Macaca mulatta CD82 (Tetraspanin) [G7NDI8]

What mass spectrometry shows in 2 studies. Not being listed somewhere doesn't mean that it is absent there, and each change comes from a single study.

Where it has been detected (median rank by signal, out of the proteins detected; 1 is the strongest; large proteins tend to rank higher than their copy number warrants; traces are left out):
seminal plasma; rank 1100 of 1600 (1 study)
hypothalamus; rank 2300 of 6100 (1 study)
lung; rank 2500 of 6200 (1 study)
pancreas; rank 2500 of 5300 (1 study)
liver; rank 2700 of 4900 (1 study)
hippocampus; rank 3100 of 5800 (1 study)
thymus; rank 3300 of 6800 (1 study)
fallopian tube; rank 3200 of 6400 (1 study)
cecum; rank 3600 of 6500 (1 study)
duodenum; rank 3500 of 5900 (1 study)
pituitary gland; rank 3900 of 7200 (1 study)
ileocecum; rank 3500 of 5300 (1 study)
kidney; rank 4000 of 5900 (1 study)
supramarginal gyrus; rank 4200 of 6200 (1 study)

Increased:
aortic arch of female rhesus macaques; elderly (23-27 years) vs juvenile (3 years): 5.7-fold (n=4)